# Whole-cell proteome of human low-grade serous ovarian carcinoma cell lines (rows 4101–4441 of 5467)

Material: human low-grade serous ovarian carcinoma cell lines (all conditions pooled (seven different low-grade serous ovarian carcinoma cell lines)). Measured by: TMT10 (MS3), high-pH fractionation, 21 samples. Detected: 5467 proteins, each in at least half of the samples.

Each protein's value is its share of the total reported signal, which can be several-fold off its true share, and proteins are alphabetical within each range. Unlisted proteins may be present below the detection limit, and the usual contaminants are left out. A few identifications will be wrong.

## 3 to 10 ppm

| gene name | name |
| --- | --- |
| AASS | Alpha-aminoadipic semialdehyde synthase, mitochondrial |
| ABLIM3 | Actin-binding LIM protein 3 |
| ACOT8 | Acyl-coenzyme A thioesterase 8 |
| ACP6 | Lysophosphatidic acid phosphatase type 6 |
| ACYP1 | Acylphosphatase-1 |
| ADGB | Androglobin |
| AGPAT3 | 1-acyl-sn-glycerol-3-phosphate acyltransferase gamma |
| AMER1 | APC membrane recruitment protein 1 |
| ANK2 | Ankyrin-2 |
| ANKS1A | Ankyrin repeat and SAM domain-containing protein 1A |
| AP1S1 | AP-1 complex subunit sigma-1A |
| AP3M2 | AP-3 complex subunit mu-2 |
| AQR | RNA helicase aquarius |
| ARAP3 | Arf-GAP with Rho-GAP domain, ANK repeat and PH domain-containing protein 3 |
| ARFGEF3 | Brefeldin A-inhibited guanine nucleotide-exchange protein 3 |
| ARHGAP31 | Rho GTPase-activating protein 31 |
| ARHGEF11 | Rho guanine nucleotide exchange factor 11 |
| ARHGEF17 | Rho guanine nucleotide exchange factor 17 |
| ARHGEF6 | Rho guanine nucleotide exchange factor 6 |
| ARID3A | AT-rich interactive domain-containing protein 3A |
| ARMC6 | Armadillo repeat-containing protein 6 |
| ASH1L | Histone-lysine N-methyltransferase ASH1L |
| ATAD2 | ATPase family AAA domain-containing protein 2 |
| ATE1 | Arginyl-tRNA--protein transferase 1 |
| ATN1 | Atrophin-1 |
| ATP6AP2 | Renin receptor |
| AXL | Tyrosine-protein kinase receptor UFO |
| BAG4 | BAG family molecular chaperone regulator 4 |
| BBX | HMG box transcription factor BBX |
| BCL2L13 | Bcl-2-like protein 13 |
| BCR | Breakpoint cluster region protein |
| BLOC1S4 | Biogenesis of lysosome-related organelles complex 1 subunit 4 |
| BLOC1S5 | Biogenesis of lysosome-related organelles complex 1 subunit 5 |
| BOLA3 | BolA-like protein 3 |
| BORCS6 | BLOC-1-related complex subunit 6 |
| BORCS7 | BLOC-1-related complex subunit 7 |
| BSDC1 | BSD domain-containing protein 1 |
| BUD23 | 18S rRNA (guanine-N(7))-methyltransferase |
| C19orf53 | Leydig cell tumor 10 kDa protein homolog |
| C1orf198 | Uncharacterized protein C1orf198 |
| C2orf49 | Ashwin |
| C5orf22 | UPF0489 protein C5orf22 |
| CACNA2D1 | Voltage-dependent calcium channel subunit alpha-2/delta-1 |
| CALB2 | Calretinin |
| CASC3 | Protein CASC3 |
| CCDC40 | Coiled-coil domain-containing protein 40 |
| CDYL | Chromodomain Y-like protein |
| CEP41 | Centrosomal protein of 41 kDa |
| CFAP298 | Cilia- and flagella-associated protein 298 |
| CFDP1 | Craniofacial development protein 1 |
| CHDH | Choline dehydrogenase, mitochondrial |
| CHMP7 | Charged multivesicular body protein 7 |
| CIP2A | Protein CIP2A |
| CLCC1 | Chloride channel CLIC-like protein 1 |
| COG2 | Conserved oligomeric Golgi complex subunit 2 |
| COMMD3 | COMM domain-containing protein 3 |
| COPS7B | COP9 signalosome complex subunit 7b |
| COQ6 | Ubiquinone biosynthesis monooxygenase COQ6, mitochondrial |
| COQ8B | Atypical kinase COQ8B, mitochondrial |
| CRACDL | CRACD-like protein |
| CRTC2 | CREB-regulated transcription coactivator 2 |
| CTDSPL2 | CTD small phosphatase-like protein 2 |
| CUEDC1 | CUE domain-containing protein 1 |
| DAAM1 | Disheveled-associated activator of morphogenesis 1 |
| DCAF10 | DDB1- and CUL4-associated factor 10 |
| DHX57 | Putative ATP-dependent RNA helicase DHX57 |
| DIAPH2 | Protein diaphanous homolog 2 |
| DLGAP5 | Disks large-associated protein 5 |
| DNAH8 | Dynein axonemal heavy chain 8 |
| DNAJB14 | DnaJ homolog subfamily B member 14 |
| DNAJB4 | DnaJ homolog subfamily B member 4 |
| DPH2 | 2-(3-amino-3-carboxypropyl)histidine synthase subunit 2 |
| DR1 | Protein Dr1 |
| DROSHA | Ribonuclease 3 |
| DSN1 | Kinetochore-associated protein DSN1 homolog |
| DTNBP1 | Dysbindin |
| DTX2 | Probable E3 ubiquitin-protein ligase DTX2 |
| DUS2 | tRNA-dihydrouridine(20) synthase [NAD(P)+]-like |
| DYRK1A | Dual specificity tyrosine-phosphorylation-regulated kinase 1A |
| E2F4 | Transcription factor E2F4 |
| EFEMP1 | EGF-containing fibulin-like extracellular matrix protein 1 |
| EIF1AD | Probable RNA-binding protein EIF1AD |
| ELF1 | ETS-related transcription factor Elf-1 |
| EMB | Embigin |
| EP400 | E1A-binding protein p400 |
| EPHB2 | Ephrin type-B receptor 2 |
| ERCC4 | DNA repair endonuclease XPF |
| EXD2 | Exonuclease 3'-5' domain-containing protein 2 |
| FADS1 | Acyl-CoA (8-3)-desaturase |
| FADS3 | Fatty acid desaturase 3 |
| FAM83B | Protein FAM83B |
| FBXO7 | F-box only protein 7 |
| FERMT1 | Fermitin family homolog 1 |
| FN3K | Fructosamine-3-kinase |
| FNBP4 | Formin-binding protein 4 |
| FPGS | Folylpolyglutamate synthase, mitochondrial |
| GABARAPL2 | Gamma-aminobutyric acid receptor-associated protein-like 2 |
| GALNT6 | Polypeptide N-acetylgalactosaminyltransferase 6 |
| GATB | Glutamyl-tRNA(Gln) amidotransferase subunit B, mitochondrial |
| GDF15 | Growth/differentiation factor 15 |
| GGCX | Vitamin K-dependent gamma-carboxylase |
| GINS4 | DNA replication complex GINS protein SLD5 |
| GLE1 | mRNA export factor GLE1 |
| GLIPR2 | Golgi-associated plant pathogenesis-related protein 1 |
| GNAI3 | Guanine nucleotide-binding protein G(i) subunit alpha-3 |
| GPAT4 | Glycerol-3-phosphate acyltransferase 4 |
| GPR89B | Golgi pH regulator B |
| GVINP1 | Interferon-induced very large GTPase 1 |
| HIF1AN | Hypoxia-inducible factor 1-alpha inhibitor |
| HLA-DRB1 | HLA class II histocompatibility antigen, DRB1 beta chain |
| HOXA5 | Homeobox protein Hox-A5 |
| HSD17B11 | Estradiol 17-beta-dehydrogenase 11 |
| HSPBP1 | Hsp70-binding protein 1 |
| IGF1R | Insulin-like growth factor 1 receptor |
| INAVA | Innate immunity activator protein |
| INTS13 | Integrator complex subunit 13 |
| INTS14 | Integrator complex subunit 14 |
| IQGAP3 | Ras GTPase-activating-like protein IQGAP3 |
| IRF6 | Interferon regulatory factor 6 |
| ISOC1 | Isochorismatase domain-containing protein 1 |
| ITSN1 | Intersectin-1 |
| JUND | Transcription factor JunD |
| KIAA0319L | Dyslexia-associated protein KIAA0319-like protein |
| KIF11 | Kinesin-like protein KIF11 |
| KLK6 | Kallikrein-6 |
| KTI12 | Protein KTI12 homolog |
| LNPK | Endoplasmic reticulum junction formation protein lunapark |
| LPCAT2 | Lysophosphatidylcholine acyltransferase 2 |
| LPIN1 | Phosphatidate phosphatase LPIN1 |
| LRIF1 | Ligand-dependent nuclear receptor-interacting factor 1 |
| LRRC71 | Leucine-rich repeat-containing protein 71 |
| LRSAM1 | E3 ubiquitin-protein ligase LRSAM1 |
| LSM5 | U6 snRNA-associated Sm-like protein LSm5 |
| LY6D | Lymphocyte antigen 6D |
| LZTFL1 | Leucine zipper transcription factor-like protein 1 |
| LZTS2 | Leucine zipper putative tumor suppressor 2 |
| MAP7D3 | MAP7 domain-containing protein 3 |
| MAPK14 | Mitogen-activated protein kinase 14 |
| MAPK8 | Mitogen-activated protein kinase 8 |
| MB21D2 | Nucleotidyltransferase MB21D2 |
| MBNL2 | Muscleblind-like protein 2 |
| MDP1 | Magnesium-dependent phosphatase 1 |
| MED14 | Mediator of RNA polymerase II transcription subunit 14 |
| MED24 | Mediator of RNA polymerase II transcription subunit 24 |
| MED27 | Mediator of RNA polymerase II transcription subunit 27 |
| METTL16 | RNA N(6)-adenosine-methyltransferase METTL16 |
| METTL3 | N(6)-adenosine-methyltransferase catalytic subunit METTL3 |
| MEX3D | RNA-binding protein MEX3D |
| MGST3 | Glutathione S-transferase 3, mitochondrial |
| MICOS10 | MICOS complex subunit MIC10 |
| MLH1 | DNA mismatch repair protein Mlh1 |
| MMAA | Methylmalonic aciduria type A protein, mitochondrial |
| MMS19 | MMS19 nucleotide excision repair protein homolog |
| MMTAG2 | Multiple myeloma tumor-associated protein 2 |
| MOB4 | MOB-like protein phocein |
| MORC3 | MORC family CW-type zinc finger protein 3 |
| MPC2 | Mitochondrial pyruvate carrier 2 |
| MRM3 | rRNA methyltransferase 3, mitochondrial |
| MROH1 | Maestro heat-like repeat-containing protein family member 1 |
| MRPL10 | Large ribosomal subunit protein uL10m |
| MT-ATP6 | ATP synthase F(0) complex subunit a |
| MTERF3 | Transcription termination factor 3, mitochondrial |
| MTFR1L | Mitochondrial fission regulator 1-like |
| MTMR2 | Phosphatidylinositol-3,5-bisphosphate 3-phosphatase MTMR2 |
| MTSS2 | Protein MTSS 2 |
| MUC1 | Mucin-1 |
| MYO19 | Unconventional myosin-XIX |
| NAA25 | N-alpha-acetyltransferase 25, NatB auxiliary subunit |
| NADSYN1 | Glutamine-dependent NAD(+) synthetase |
| NBEA | Neurobeachin |
| NCS1 | Neuronal calcium sensor 1 |
| NDEL1 | Nuclear distribution protein nudE-like 1 |
| NDUFB6 | NADH dehydrogenase [ubiquinone] 1 beta subcomplex subunit 6 |
| NDUFB8 | NADH dehydrogenase [ubiquinone] 1 beta subcomplex subunit 8, mitochondrial |
| NECAP1 | Adaptin ear-binding coat-associated protein 1 |
| NEPRO | Nucleolus and neural progenitor protein |
| NFX1 | Transcriptional repressor NF-X1 |
| NISCH | Nischarin |
| NLE1 | Notchless protein homolog 1 |
| NME3 | Nucleoside diphosphate kinase 3 |
| NMNAT1 | Nicotinamide/nicotinic acid mononucleotide adenylyltransferase 1 |
| NOA1 | Nitric oxide-associated protein 1 |
| NOMO3 | BOS complex subunit NOMO3 |
| NR2C2AP | Nuclear receptor 2C2-associated protein |
| NRCAM | Neuronal cell adhesion molecule |
| NRK | Nik-related protein kinase |
| NSD2 | Histone-lysine N-methyltransferase NSD2 |
| NSUN4 | 5-cytosine rRNA methyltransferase NSUN4 |
| NT5C | 5'(3')-deoxyribonucleotidase, cytosolic type |
| NT5DC3 | 5'-nucleotidase domain-containing protein 3 |
| NUP188 | Nucleoporin NUP188 |
| NVL | Nuclear valosin-containing protein-like |
| OMA1 | Metalloendopeptidase OMA1, mitochondrial |
| OXR1 | Oxidation resistance protein 1 |
| OXSM | 3-oxoacyl-[acyl-carrier-protein] synthase, mitochondrial |
| PAAF1 | Proteasomal ATPase-associated factor 1 |
| PANK4 | 4'-phosphopantetheine phosphatase |
| PARP10 | Protein mono-ADP-ribosyltransferase PARP10 |
| PARS2 | Probable proline--tRNA ligase, mitochondrial |
| PAXBP1 | PAX3- and PAX7-binding protein 1 |
| PCNT | Pericentrin |
| PECR | Peroxisomal trans-2-enoyl-CoA reductase |
| PHLDA3 | Pleckstrin homology-like domain family A member 3 |
| PI4K2B | Phosphatidylinositol 4-kinase type 2-beta |
| PIGB | GPI alpha-1,2-mannosyltransferase 3 |
| PIGS | GPI-anchor transamidase component PIGS |
| PITPNM1 | Membrane-associated phosphatidylinositol transfer protein 1 |
| PLCD3 | 1-phosphatidylinositol 4,5-bisphosphate phosphodiesterase delta-3 |
| PLEKHA2 | Pleckstrin homology domain-containing family A member 2 |
| PLEKHA7 | Pleckstrin homology domain-containing family A member 7 |
| PLEKHG3 | Pleckstrin homology domain-containing family G member 3 |
| PLPP6 | Polyisoprenoid diphosphate/phosphate phosphohydrolase PLPP6 |
| PLXNA1 | Plexin-A1 |
| PNPLA6 | Patatin-like phospholipase domain-containing protein 6 |
| POF1B | Protein POF1B |
| POLR2D | DNA-directed RNA polymerase II subunit RPB4 |
| POLR3A | DNA-directed RNA polymerase III subunit RPC1 |
| PPIAL4A | Peptidyl-prolyl cis-trans isomerase A-like 4A |
| PPP1R12C | Protein phosphatase 1 regulatory subunit 12C |
| PPP2R5E | Serine/threonine-protein phosphatase 2A 56 kDa regulatory subunit epsilon isoform |
| PPP4R3C | Protein PPP4R3C |
| PPP6R1 | Serine/threonine-protein phosphatase 6 regulatory subunit 1 |
| PPWD1 | Peptidylprolyl isomerase domain and WD repeat-containing protein 1 |
| PRMT3 | Protein arginine N-methyltransferase 3 |
| PRORP | Mitochondrial ribonuclease P catalytic subunit |
| PRPF18 | Pre-mRNA-splicing factor 18 |
| PRPF38A | Pre-mRNA-splicing factor 38A |
| PRR36 | Proline-rich protein 36 |
| PTPN3 | Tyrosine-protein phosphatase non-receptor type 3 |
| PTPRA | Receptor-type tyrosine-protein phosphatase alpha |
| PUM2 | Pumilio homolog 2 |
| QNG1 | Queuosine 5'-phosphate N-glycosylase/hydrolase |
| QTRT2 | Queuine tRNA-ribosyltransferase accessory subunit 2 |
| RANBP9 | Ran-binding protein 9 |
| RARS2 | Probable arginine--tRNA ligase, mitochondrial |
| RASA2 | Ras GTPase-activating protein 2 |
| RB1CC1 | RB1-inducible coiled-coil protein 1 |
| RBM6 | RNA-binding protein 6 |
| RHOT1 | Mitochondrial Rho GTPase 1 |
| RIOX2 | Ribosomal oxygenase 2 |
| RNF126 | E3 ubiquitin-protein ligase RNF126 |
| RPP25 | Ribonuclease P protein subunit p25 |
| RPP38 | Ribonuclease P protein subunit p38 |
| RUSF1 | RUS family member 1 |
| SAP30BP | SAP30-binding protein |
| SBNO1 | Protein strawberry notch homolog 1 |
| SCAF8 | SR-related and CTD-associated factor 8 |
| SCPEP1 | Retinoid-inducible serine carboxypeptidase |
| SEC61B | Protein transport protein Sec61 subunit beta |
| SELENOT | Thioredoxin reductase-like selenoprotein T |
| SH2D3A | SH2 domain-containing protein 3A |
| SH3D19 | SH3 domain-containing protein 19 |
| SH3RF1 | E3 ubiquitin-protein ligase SH3RF1 |
| SMARCAD1 | SWI/SNF-related matrix-associated actin-dependent regulator of chromatin subfamily A containing DEAD/H box 1 |
| SMC6 | Structural maintenance of chromosomes protein 6 |
| SMPD1 | Sphingomyelin phosphodiesterase |
| SMYD3 | Histone-lysine N-methyltransferase SMYD3 |
| SNF8 | Vacuolar-sorting protein SNF8 |
| SORL1 | Sortilin-related receptor |
| SPOUT1 | 28S rRNA (uridine-N(3))-methyltransferase |
| SPRYD7 | SPRY domain-containing protein 7 |
| SPTLC2 | Serine palmitoyltransferase 2 |
| SPTY2D1 | Protein SPT2 homolog |
| SRPK2 | SRSF protein kinase 2 |
| SSU72 | RNA polymerase II subunit A C-terminal domain phosphatase SSU72 |
| STAP2 | Signal-transducing adaptor protein 2 |
| STEAP3 | Metalloreductase STEAP3 |
| STEEP1 | STING ER exit protein |
| SURF1 | Surfeit locus protein 1 |
| TAB1 | TGF-beta-activated kinase 1 and MAP3K7-binding protein 1 |
| TARBP2 | RISC-loading complex subunit TARBP2 |
| TAX1BP1 | Tax1-binding protein 1 |
| TBC1D13 | TBC1 domain family member 13 |
| TBC1D24 | TBC1 domain family member 24 |
| TBCC | Tubulin-specific chaperone C |
| TDRD7 | Tudor domain-containing protein 7 |
| TET3 | Methylcytosine dioxygenase TET3 |
| TFB2M | Dimethyladenosine transferase 2, mitochondrial |
| TFIP11 | Tuftelin-interacting protein 11 |
| TGFB2 | Transforming growth factor beta-2 proprotein |
| THG1L | Probable tRNA(His) guanylyltransferase |
| THOC6 | THO complex subunit 6 |
| TIMM22 | Mitochondrial import inner membrane translocase subunit Tim22 |
| TIMM23 | Mitochondrial import inner membrane translocase subunit Tim23 |
| TLE1 | Transducin-like enhancer protein 1 |
| TMED8 | Protein TMED8 |
| TMEM33 | Transmembrane protein 33 |
| TMEM41B | Transmembrane protein 41B |
| TMEM63A | Mechanosensitive cation channel TMEM63A |
| TMEM9B | Transmembrane protein 9B |
| TOR4A | Torsin-4A |
| TRIM32 | E3 ubiquitin-protein ligase TRIM32 |
| TRIP13 | Pachytene checkpoint protein 2 homolog |
| TRPV4 | Transient receptor potential cation channel subfamily V member 4 |
| TSPAN14 | Tetraspanin-14 |
| TSR2 | Pre-rRNA-processing protein TSR2 homolog |
| TTI2 | TELO2-interacting protein 2 |
| TUT7 | Terminal uridylyltransferase 7 |
| TXLNG | Gamma-taxilin |
| UBE2R2 | Ubiquitin-conjugating enzyme E2 R2 |
| UBE3C | Ubiquitin-protein ligase E3C |
| UBR2 | E3 ubiquitin-protein ligase UBR2 |
| UBR7 | Putative E3 ubiquitin-protein ligase UBR7 |
| UCK2 | Uridine-cytidine kinase 2 |
| UFSP2 | Ufm1-specific protease 2 |
| UHRF2 | E3 ubiquitin-protein ligase UHRF2 |
| UIMC1 | BRCA1-A complex subunit RAP80 |
| UNC13D | Protein unc-13 homolog D |
| UPF3B | Regulator of nonsense transcripts 3B |
| UTP6 | U3 small nucleolar RNA-associated protein 6 homolog |
| VPS11 | Vacuolar protein sorting-associated protein 11 homolog |
| VPS13D | Intermembrane lipid transfer protein VPS13D |
| VPS35L | VPS35 endosomal protein-sorting factor-like |
| VPS41 | Vacuolar protein sorting-associated protein 41 homolog |
| VPS51 | Vacuolar protein sorting-associated protein 51 homolog |
| WDR11 | WD repeat-containing protein 11 |
| WDR4 | tRNA (guanine-N(7)-)-methyltransferase non-catalytic subunit WDR4 |
| WDR44 | WD repeat-containing protein 44 |
| WDR81 | WD repeat-containing protein 81 |
| XAB2 | Pre-mRNA-splicing factor SYF1 |
| XIAP | E3 ubiquitin-protein ligase XIAP |
| YJU2 | Splicing factor YJU2 |
| YPEL5 | Protein yippee-like 5 |
| YTHDF1 | YTH domain-containing family protein 1 |
| ZDHHC13 | Palmitoyltransferase ZDHHC13 |
| ZDHHC20 | Palmitoyltransferase ZDHHC20 |
| ZFAND2B | AN1-type zinc finger protein 2B |
| ZFAND6 | AN1-type zinc finger protein 6 |
| ZKSCAN1 | Zinc finger protein with KRAB and SCAN domains 1 |
| ZMYM2 | Zinc finger MYM-type protein 2 |
| ZNF142 | Zinc finger protein 142 |
| ZNF217 | Zinc finger protein 217 |
| ZNF253 | Zinc finger protein 253 |
| ZNF346 | Zinc finger protein 346 |
| ZNF420 | Zinc finger protein 420 |
| ZNF428 | Zinc finger protein 428 |
| ZNF618 | Zinc finger protein 618 |
| ZNF687 | Zinc finger protein 687 |
| ZNG1F | Zinc-regulated GTPase metalloprotein activator 1F |
| ZNHIT2 | Zinc finger HIT domain-containing protein 2 |
| ZNRF2 | E3 ubiquitin-protein ligase ZNRF2 |